Title: RPB4, DNA-directed RNA polymerase II subunit RPB4, Saccharomyces cerevisiae

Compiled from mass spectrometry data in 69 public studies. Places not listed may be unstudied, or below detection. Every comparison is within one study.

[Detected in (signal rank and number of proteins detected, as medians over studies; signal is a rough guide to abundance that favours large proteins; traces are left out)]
- colonies | no. 850 of 2500 (1 study)
- cultured cells | no. 1300 of 3300 (61 studies, middle half 1000 to 1500)
- meiotic cells | no. 1700 of 2600 (1 study)

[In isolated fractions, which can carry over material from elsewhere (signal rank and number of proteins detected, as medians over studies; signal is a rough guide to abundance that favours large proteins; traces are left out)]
- cultured cells, nucleus | no. 670 of 3300 (1 study)
- cultured cells, cytosol | no. 740 of 2600 (1 study)
- cultured cells, soluble fraction | no. 800 of 2700 (1 study)
- cultured cells, 1,000 g pellet | no. 1000 of 3900 (1 study)
- cultured cells, chromatin | no. 1300 of 4600 (1 study)

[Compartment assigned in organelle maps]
- nucleus | yeast cells

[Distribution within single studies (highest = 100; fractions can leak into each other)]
- fractions of cultured cells: 100 kDa filter retentate 100, 50 kDa filter retentate 35, 30 kDa filter retentate 31
- fractions of cultured cells: 1,000 g pellet 100, cytosol 92, 3,000 g pellet 61, 6,000 g pellet 52, down to 24,000 g pellet 38

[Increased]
- Saccharomyces cerevisiae cells; 37 °C for 60 min vs 25 °C, Hsf1-depleted Msn2/4-deleted cells: 2.1-fold (n=3)
- Saccharomyces cerevisiae cells; Hsf1 depletion with Msn2/Msn4 deletion vs wild type, at 37 °C for 60 min: 3-fold (n=3)

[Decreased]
- chromatin fraction of alpha-factor G1-arrested Saccharomyces cerevisiae cells; Zeocin vs untreated, in wild-type cells: 2-fold (n=3)

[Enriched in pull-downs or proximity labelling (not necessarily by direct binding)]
- TAP-tag purifications from Saccharomyces cerevisiae cells vs total protein extract of Saccharomyces cerevisiae cells; Pat1-TAP pull-down vs total extract: 5.8-fold (n=3)
- anti-GFP pull-downs from Saccharomyces cerevisiae cells; GFP-Psf2 pull-down vs untagged control, S phase: quantified only in S phase GFP-Psf2 (n=3)
- anti-GFP pull-downs from Saccharomyces cerevisiae cells; GFP-Psf2 pull-down vs untagged control, hydroxyurea-arrested S phase: 4.3-fold (n=3)

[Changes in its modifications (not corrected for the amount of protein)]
- T149 phosphorylation (P20433): Saccharomyces cerevisiae cells grown in synthetic dextrose complete medium; rapamycin for 1 h vs untreated, in npr1 deletion cells: 1.5-fold lower (n=3)